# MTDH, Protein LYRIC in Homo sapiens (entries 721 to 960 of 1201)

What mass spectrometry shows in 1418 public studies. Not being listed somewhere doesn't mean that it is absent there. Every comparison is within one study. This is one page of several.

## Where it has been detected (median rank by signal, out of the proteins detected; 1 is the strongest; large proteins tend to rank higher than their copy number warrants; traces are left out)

* SK-MEL-239 cells	#1800 of 4700 (1 study)
* HFFF-TERT fibroblasts (Homo sapiens with human cytomegalovirus)	#2000 of 5800 (1 study)
* temporal artery	#1700 of 4200 (1 study)
* SW48 cells	#1600 of 3400 (1 study)
* gastric tumor tissue immune cells	#1100 of 1600 (1 study)
* LN-229 cells	#1500 of 2900 (1 study)
* NCI-H1650 cells	#1600 of 3300 (1 study)
* infrarenal aorta	#1300 of 2300 (1 study)
* umbilical cord blood	#1300 of 2200 (1 study)
* SK-N-SH cells (Homo sapiens with West Nile virus)	#1600 of 3200 (1 study)
* LUHMES cells	#1900 of 4700 (2 studies, 1800 to 2000)
* JeKo-1 cells	#2100 of 5500 (1 study)
* QH cells	#1600 of 3500 (1 study)
* colon submucosa/wall	#1500 of 3000 (1 study)
* bone marrow leukemic blasts	#1300 of 2200 (1 study)
* thyroid	#1300 of 2100 (2 studies, 1100 to 1500)
* monocytes (Homo sapiens with Zika virus)	#1500 of 2800 (1 study)
* white matter	#2000 of 5200 (2 studies, 2000 to 2100)
* iPSC-derived midbrain dopaminergic neurons	#2300 of 6800 (2 studies, 1700 to 3000)
* Huh7 xenograft tumor (Homo sapiens with Mus musculus)	#1900 of 4400 (1 study)
* LNCaP-abl cells	#1200 of 1900 (1 study)
* RT-112 cells	#1400 of 2600 (1 study)
* neutrophils	#1600 of 3000 (5 studies, 450 to 2300)
* OE33 cells	#1900 of 4600 (2 studies, 1600 to 2300)
* left atrium	#2100 of 5300 (1 study)
* trophoblast stem cells	#2100 of 5200 (2 studies, 1600 to 2600)
* left ventricle	#2000 of 5000 (5 studies, 1500 to 2300)
* temporal cortex	#2000 of 4800 (2 studies, 1900 to 2100)
* subcutaneous adipose tissue	#2000 of 4800 (2 studies, 1400 to 2700)
* NCI-H292 cells	#1300 of 2000 (1 study)
* myocardium	#2300 of 6000 (1 study)
* Mast97 cells	#2700 of 8700 (1 study)
* pheochromocytoma cells	#1800 of 3600 (1 study)
* colon mucosa	#1900 of 4200 (3 studies, 1800 to 2800)
* HPDE cells	#1500 of 2500 (1 study)
* interventricular septum	#2200 of 5400 (1 study)
* uterine fluid	#1500 of 2400 (1 study)
* Huh7 cells (Homo sapiens with Zika virus)	#1300 of 1800 (1 study)
* hESC-derived organoids	#2500 of 7200 (1 study)
* triple-negative breast cancer cells	#1400 of 2300 (1 study)
* visceral adipose tissue	#1500 of 2500 (1 study)
* anterior lens capsule	#2200 of 5500 (1 study)
* iPSC-derived podocytes	#1800 of 3400 (1 study)
* heart	#1800 of 3500 (4 studies, 940 to 2300)
* IMR-32 cells	#1700 of 3200 (1 study)
* appendix	#1400 of 2000 (1 study)
* skeletal muscle	#1900 of 3700 (6 studies, 1000 to 3500)
* imBMEP-A cells	#1800 of 3500 (1 study)
* cardiac organoids	#2200 of 5200 (2 studies, 1000 to 3500)
* adrenal medulla	#1500 of 2400 (1 study)
* H1688 cells	#1500 of 2200 (1 study)
* blood neutrophils	#1900 of 3800 (7 studies, 1200 to 2600)
* metastatic tumor	#1400 of 2100 (1 study)
* blastocyst	#2400 of 5800 (1 study)
* Huh-7 Lunet cells	#1700 of 2700 (1 study)
* MAST109 cells	#3000 of 8700 (1 study)
* motor cortex	#1800 of 3000 (1 study)
* adipose-derived stem cells	#1800 of 3100 (1 study)
* gingival crevicular fluid (Homo sapiens with microbial community)	#1600 of 2500 (1 study)
* left atrial appendage	#1500 of 2200 (1 study)
* ascending colon	#1600 of 2300 (1 study)
* NT2-D1 cells	#2300 of 4800 (1 study)
* pancreatic stellate cells	#2200 of 4200 (1 study)
* trigeminal ganglion	#1600 of 2300 (1 study)
* pelvis	#2500 of 5400 (1 study)
* meninges	#1900 of 3100 (1 study)
* skin organoid epidermis	#2900 of 7100 (1 study)
* blood	#2100 of 3400 (1 study)
* olfactory bulb	#2100 of 3300 (1 study)
* naive pluripotent stem cells	#2400 of 4300 (1 study)
* iPSC-derived cardiomyocyte differentiation culture	#2400 of 4400 (1 study)
* NBL-S cells	#2300 of 3900 (1 study)
* brainstem	#2400 of 4000 (1 study)
* epidermis of skin equivalent	#2300 of 3700 (1 study)
* soleus muscle	#2600 of 4700 (2 studies, 1700 to 3400)
* HFF cells infected with parasites (Toxoplasma gondii with Homo sapiens)	#2400 of 4000 (1 study)
* ChiPS4 cells	#2400 of 3900 (1 study)
* A431/CCKBR cells	#2300 of 3500 (1 study)
* teratoma	#2400 of 3400 (1 study)
* SCaBER cells	#3000 of 5400 (1 study)
* MDA-MB-415 cells	#2700 of 4000 (1 study)
* 2-cell embryo	#3400 of 6100 (1 study)
* H9 embryonic stem cells	#3000 of 4600 (1 study)
* sperm	#3600 of 6800 (2 studies, 3100 to 4200)
* iPSC-derived midbrain progenitor cells	#3700 of 6700 (1 study)
* germinal vesicle oocytes	#3700 of 6000 (1 study)
* cultured adipocytes	#3700 of 6000 (1 study)

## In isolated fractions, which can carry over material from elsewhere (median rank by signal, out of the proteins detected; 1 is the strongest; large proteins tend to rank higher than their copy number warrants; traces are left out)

* OE21 cells, culture medium	#18 of 1200 (1 study)
* cancer-associated myofibroblasts, culture medium	#18 of 1000 (1 study)
* HEK293T cells, REEP5-positive ER membrane vesicles	#80 of 3700 (1 study)
* Ewing sarcoma xenograft tumors, plasma membrane (Homo sapiens with Mus musculus)	#64 of 1800 (1 study)
* A549 cells, early endosomes (Homo sapiens with Influenza A virus)	#170 of 7400 (1 study)
* HEK293T cells, SEC61b-positive ER membrane vesicles	#83 of 1700 (1 study)
* PC-3 cells, membranes	#170 of 4600 (1 study)
* stomach, ultrafiltrate below 10 kDa	#110 of 1700 (1 study)
* PNT2 cells, membranes	#170 of 3000 (1 study)
* retina, lysis buffer extract	#200 of 4400 (1 study)
* adipocytes, mitochondria	#140 of 2000 (1 study)
* lung adenocarcinoma cell lines, membranes	#160 of 2200 (1 study)
* SK-BR-3 cells, membranes	#170 of 2500 (1 study)
* MDA-MB-231 cells, membranes	#240 of 4300 (1 study)
* A549 cells, late endosomes (Homo sapiens with Influenza A virus)	#330 of 7200 (1 study)
* MRC-5 cells, membranes	#210 of 2800 (1 study)
* retinal pigment epithelium, mitochondria-enriched fraction	#270 of 4100 (1 study)
* rhabdomyosarcoma cells, membranes	#280 of 4500 (1 study)
* HEK293T cells, microsomes	#340 of 6400 (1 study)
* Caco-2 cells, membranes	#230 of 2600 (1 study)
* hippocampus, lysis buffer extract	#300 of 4300 (1 study)
* KG-1a cells, SMA-resistant membranes	#240 of 2700 (1 study)
* HEK293 cells, polysome fractions 11-20	#230 of 2300 (1 study)
* fibroblasts, organelles	#400 of 6700 (1 study)
* HCT116 cells, membranes	#280 of 3100 (2 studies, 200 to 360)
* Huh7 cells, polysomes	#160 of 990 (1 study)
* HEK293 cells, mitochondria	#310 of 3400 (5 studies, 130 to 670)
* HAP1 cells, nucleus	#270 of 2400 (1 study)
* P493-6 cells, membranes	#290 of 2700 (1 study)
* glioblastoma cells, mitochondria-associated membranes	#490 of 7500 (1 study)
* Huh7 cells, polysomes (Homo sapiens with Poliovirus)	#180 of 990 (1 study)
* RPE1 cells, chromatin	#400 of 4600 (1 study)
* myoblasts, membranes	#330 of 3000 (1 study)
* colorectal cancer cell lines, culture medium	#380 of 4100 (1 study)
* fibroblasts, organelles (Homo sapiens with Murine respirovirus)	#500 of 6700 (1 study)
* K562 cells, lysosomes	#380 of 3700 (1 study)
* U2OS cells, mitochondria	#290 of 2100 (1 study)
* pancreatic cancer cell lines, culture medium	#400 of 4100 (1 study)
* SK-N-BE(2)-C cells, plasma membrane	#440 of 4900 (1 study)
* neuroblastoma xenograft, plasma membrane	#420 of 4300 (1 study)
* THP-1 macrophages, lipid droplets	#260 of 1600 (1 study)
* Huh7 cells, polysomes (Homo sapiens with Zika virus)	#200 of 960 (1 study)
* KU812 cells, RNA-binding proteome	#240 of 1400 (1 study)
* N/TERT keratinocytes, cell surface	#360 of 2800 (1 study)
* SH-SY5Y cells, plasma membrane	#460 of 4600 (1 study)
* SUM159PT cells, lipid droplets	#170 of 620 (1 study)
* NLF cells, plasma membrane	#460 of 4300 (1 study)
* fibroblasts, nucleus (Homo sapiens with Murine respirovirus)	#570 of 6600 (1 study)
* fibroblasts, nucleus	#580 of 6600 (1 study)
* lung cancer cell lines, culture medium	#460 of 4100 (1 study)
* 3D bone model, culture medium	#350 of 2300 (1 study)
* HCT116 cells, mitochondria	#390 of 2700 (1 study)
* NCI-H358 cells in decellularized lung scaffold, extracellular matrix extract (Homo sapiens with Rattus norvegicus)	#410 of 3000 (1 study)
* trophectoderm stem cells, nanovesicles	#340 of 2100 (1 study)
* Huh7 cells, cytoplasm	#570 of 5700 (1 study)
* HEK293 cells, exported nanoparticle-condensate complexes	#380 of 2500 (1 study)
* cancer-associated fibroblasts, culture medium	#480 of 4100 (1 study)
* IMR-5 cells, plasma membrane	#510 of 4500 (1 study)
* iPSC-derived cardiac fibroblast matrix, decellularized extracellular matrix	#610 of 5700 (1 study)
* K562 cells, mitochondria	#460 of 3100 (1 study)
* liver, microsomes	#520 of 3800 (1 study)
* retina, RIPA buffer extract	#570 of 4600 (1 study)
* MDA-MB-231 cells, nucleus	#580 of 4600 (1 study)
* MDS-L cells, nucleus	#420 of 2400 (1 study)
* pancreatic cancer cell lines, nucleus	#460 of 2800 (1 study)
* HEK293T cells, mitochondria	#460 of 2800 (2 studies, 410 to 520)
* HCT116 cells, cytoplasm	#460 of 2700 (1 study)
* SK-N-AS cells, plasma membrane	#590 of 4400 (1 study)
* iPSC-derived astrocytes, culture medium	#510 of 3100 (1 study)
* BLaER1 cells, chromatin	#640 of 4800 (1 study)
* hippocampus, RIPA buffer extract	#610 of 4200 (1 study)
* HEK293F cells, microsomes	#560 of 3500 (1 study)
* KBM-7 cells, chromatin	#540 of 3200 (1 study)
* pancreatic cancer cell lines, cell surface	#580 of 3600 (1 study)
* plasma cells, cell surface	#570 of 3500 (1 study)
* NBL-S cells, plasma membrane	#670 of 4800 (1 study)
* HepG2 cells, mitochondria	#400 of 1700 (1 study)
* SH-SY5Y cells, mitochondria	#530 of 3000 (1 study)
* HCT116 cells, nucleus	#540 of 3100 (4 studies, 400 to 1100)
* engineered vascular tissue, soluble extract	#890 of 8100 (1 study)
* K562 cells, mitochondria insoluble fraction	#560 of 2700 (1 study)
* HEK293 cells, nucleoplasm	#670 of 3700 (2 studies)
* HAP1 cells, mitochondria	#580 of 2700 (1 study)
* ARPE-19 cells, late endosomes	#550 of 2400 (1 study)
* liver, low-speed pellet	#680 of 3600 (1 study)
* K562 cells, NP-40-soluble fraction	#840 of 5400 (1 study)
* Kelly cells, plasma membrane	#710 of 3400 (1 study)
* HEK293 cells, Sarkosyl-soluble fraction	#710 of 3300 (1 study)
* HEK293 cells, polysome fractions 9-10	#680 of 2900 (1 study)
* myeloma plasma cells, cell surface	#570 of 2000 (1 study)
* fibroblasts, mitochondria-enriched membranes	#700 of 3100 (1 study)
* MOLM-13 cells, mitochondria	#580 of 2100 (1 study)
* NGP cells, plasma membrane	#940 of 5500 (1 study)
* umbilical vein endothelial cells, mitochondria	#690 of 2900 (1 study)
* fetal cortex cerebroids, insoluble extracellular matrix fraction	#640 of 2500 (1 study)
* blood plasma, extracellular vesicles	#670 of 2700 (2 studies, 660 to 670)
* umbilical vein endothelial cells, mitochondria (Homo sapiens with Acinetobacter baumannii)	#660 of 2600 (1 study)
* L363 cells, cell surface	#710 of 3000 (1 study)
* BEAS-2B cells, nucleus	#780 of 3600 (1 study)
* NCI-H358 tumoroids, extracellular matrix extract	#660 of 2500 (1 study)
* BEAS-2B cells, cytoplasm	#820 of 3800 (1 study)
* HEK293T cells, lysosomes	#690 of 2700 (1 study)
* pancreatic ductal adenocarcinoma cells, secretome	#740 of 3100 (1 study)
* metastatic melanoma tissue, extracellular vesicles	#1000 of 6000 (1 study)
* fibroblasts, mitochondria	#660 of 2300 (1 study)
* HEK293 cells, chromatin	#920 of 4500 (1 study)
* K562 cells, lysosomal insoluble fraction	#840 of 3600 (1 study)
* SW480 cells, culture medium	#1000 of 5100 (1 study)
* IMR-90 cells, insoluble fraction	#1300 of 7300 (1 study)
* AMO-1 cells, cell surface	#860 of 3400 (1 study)
* ARPE-19 cells, early endosomes	#760 of 2600 (1 study)
* NB-EBC1 cells, plasma membrane	#1100 of 5000 (1 study)
* foreskin fibroblasts, cytoplasm	#1200 of 5900 (1 study)
* LS1034 cells, culture medium	#1200 of 5700 (1 study)
* HEK293 cells, soluble fraction	#1100 of 4300 (1 study)
* kidney organoids, cellular fraction	#1100 of 4100 (1 study)
* Huh7 cells, nucleus	#1100 of 4200 (1 study)
* 16HBE14o- cells, microvesicles	#1100 of 3800 (1 study)
* HEK293F cells, cytoplasm	#1400 of 5700 (1 study)
* angular gyrus, sarkosyl-insoluble fraction	#1600 of 7500 (1 study)
* HEK293T cells, extracellular vesicles	#1200 of 4200 (1 study)
* brain white matter, myelin	#1300 of 4600 (1 study)
* HBEC34-KT cells, culture medium	#1400 of 5000 (1 study)
* engineered vascular tissue, ECM-enriched extract (guanidine)	#1800 of 7800 (1 study)
* cerebral cortex, microvessels	#1700 of 6100 (1 study)

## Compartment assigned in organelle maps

* endoplasmic reticulum	MRC-5 cells, fibroblasts, HFFF2 cells, U2OS cells, HEK293 cells, SGBS adipocytes, THP-1 cells, iNeurons, CFBE41o- cells

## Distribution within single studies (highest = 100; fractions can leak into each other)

* upper aerodigestive tract cancer cell lines 100, pleura cancer cell lines 84, prostate cancer cell lines 81, thyroid cancer cells 76, down to biliary tract cancer cell lines 41
* hCMEC/D3 cells crude membranes 100, HBMEC/ciB cells crude membranes 59, hCMEC/D3 cells plasma membrane 53, HBMEC/ciB cells plasma membrane 36
* HCC1569 cells 100, HCC1954 cells 93, BT-549 cells 79, HCC1937 cells 74, down to HCC1187 cells 55
* HCC1937 cells 100, HCC2157 cells 92, BT-549 cells 83, SUM185PE cells 66, down to MDA-MB-468 cells 45
* hepatocytes 100, Kupffer cells 30, hepatic stellate cells 27, liver sinusoidal endothelial cells 16
* foreskin fibroblasts 100, embryoid bodies 39, induced pluripotent stem cells 37
* RKO cells 100, HT-29 cells 51, induced pluripotent stem cells 29
* foreskin fibroblasts 100, embryoid bodies 51, embryonic stem cells 46
* foreskin fibroblasts 100, embryoid bodies 48, embryonic stem cells 42
* SUP-B15 cells cell surface 100, BV-173 cells cell surface 89, RS4;11 cells cell surface 72, SEM cells cell surface 58, down to BEL-1 cells cell surface 40
* KG-1a cells 100, MOLM-13 cells 91, KG-1 cells 80, MM1 cells 73, down to NB4 cells 29
* SH-4 cells 100, SK-MEL-3 cells 82, RPMI-7951 cells 73, SK-MEL-1 cells 66, down to A375 cells 42
* SU.86.86 cells 100, TT cells 79, KYSE-270 cells 49, COR-L24 cells 19
* HUVEC 100, iPSC-derived endothelial cells 78, induced pluripotent stem cells 24
* CAL-33 cells 100, Jurkat cells 64, HEK293T cells 48, SK-N-AS cells 43
* HCT116 cells 100, RPE1 cells 89, HEK293T cells 72, U2OS cells 45
* HuH-1 cells 100, SNU-182 cells 98, PH5CH hepatocytes 79, PLC/PRF/5 cells 72, down to HLF cells 41
* A431 cells 100, K562 cells 97, LPS141 cells 83, MCF7 cells 74, down to NCI-H1975 cells 40
* AsPC-1 cells 100, HPAC cells 56, Panc 10.05 cells 43, SW1990 cells 34, down to PANC-1 cells 27
* PH5CM-LTb1 cells 100, HuH-1 cells 99, SNU-182 cells 96, PH5CH-LTm cells 78, down to HLF cells 40
* NCI-H1437 cells culture medium 100, NCI-H1975 cells culture medium 53, NCI-H23 cells culture medium 39
* KURAMOCHI cells 100, SK-OV-3 cells 63, IGROV1 cells 63, JHOC-5 cells 56, down to OVSAHO cells 34
* NOMO-1 cells 100, K562 cells 59, MOLM-16 cells 49
* fractions of HEK293T cells: REEP5-positive ER membrane vesicles 100, microsomes 15, whole 6
* fractions of HEK293T cells: SEC61b-positive ER membrane vesicles 100, microsomes 26, whole 11
* fractions of MDA-MB-231 cells: motile vesicles 100, large extracellular vesicles 90, blebbisomes 64, small extracellular vesicles 16

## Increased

* 22Rv1 prostate cancer cells vs benign RWPE-1 cells, both in MEM, in human 22Rv1 prostate cancer cells vs human RWPE-1 benign prostate epithelial cells: 1.6x (n=3)